## 5567857 – 26S proteasome non-ATPase regulatory subunit 2 in Aedes aegypti

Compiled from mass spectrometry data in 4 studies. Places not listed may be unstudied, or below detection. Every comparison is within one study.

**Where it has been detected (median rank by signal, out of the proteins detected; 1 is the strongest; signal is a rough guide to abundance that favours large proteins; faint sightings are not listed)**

- embryo (Aedes aegypti with Wolbachia pipientis); #92 of 1000 (1 study)
- testis (Aedes aegypti with Wolbachia pipientis); #320 of 2400 (1 study)
- Aag-2 cells; #280 of 1400 (1 study)
- Aag-2 cells (Aedes aegypti with Chikungunya virus); #290 of 1300 (1 study)
- midgut; #600 of 2900 (1 study)
- larva; #570 of 860 (1 study)